Title: Rbpj – Recombination signal binding protein for immunoglobulin kappa J region in Rattus norvegicus

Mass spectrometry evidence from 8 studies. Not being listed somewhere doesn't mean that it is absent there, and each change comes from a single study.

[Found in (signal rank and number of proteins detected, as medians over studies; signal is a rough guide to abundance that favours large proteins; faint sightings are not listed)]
heart primordium: no. 1700 of 7200 (1 study)
thymus: no. 1700 of 3800 (1 study)
primitive heart tube: no. 2700 of 7100 (1 study)
INS-1E cells: no. 3400 of 10000 (1 study)
bone marrow mesenchymal stromal cells: no. 4200 of 7300 (1 study)

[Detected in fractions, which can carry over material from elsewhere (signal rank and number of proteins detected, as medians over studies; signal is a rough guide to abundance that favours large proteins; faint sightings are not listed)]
INS-1E cells, membranes: no. 1500 of 9300 (1 study)

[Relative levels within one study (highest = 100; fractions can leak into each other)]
angiotumoroids 100, microvascular fragment spheroids 53, tumor cell spheroids 30
fractions of INS-1E cells: membranes 100, whole 34, nucleus 26, cytoplasm 13

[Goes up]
angiotumoroids of primary rat breast tumor cells co-cultured with adipose-derived microvascular fragments in low-attachment culture vs spheroids of primary rat breast tumor cells grown in low-attachment culture | angiotumoroid (tumor cells plus microvascular fragments) vs tumor cell spheroid | 3.3-fold (n=4)
angiotumoroids of primary rat breast tumor cells co-cultured with adipose-derived microvascular fragments in low-attachment culture vs spheroids of rat adipose-derived microvascular fragments grown in low-attachment culture | angiotumoroid (tumor cells plus microvascular fragments) vs microvascular fragment spheroid | 1.8-fold (n=4)
colonic epithelial cells isolated from male Wistar Munich rats | bile acid diet (1% w/w, 10 days) vs control diet | 1.5-fold (n=5)
rat alveolar macrophage NR8383 cells | iE-DAP (24 h) vs untreated | 1.6-fold (n=4)

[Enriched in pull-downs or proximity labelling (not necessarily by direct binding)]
anti-AKAP2 immunoprecipitations from primary rat cardiac fibroblasts | AKAP2 immunoprecipitation vs control IgG | quantified only in AKAP2 IP (n=3)

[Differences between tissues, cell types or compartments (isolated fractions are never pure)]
Rattus norvegicus INS-1E cells | cytoplasm vs total lysate | 3.1-fold lower (n=3)
Rattus norvegicus INS-1E cells | membrane fraction vs total lysate | 2.3-fold higher (n=3)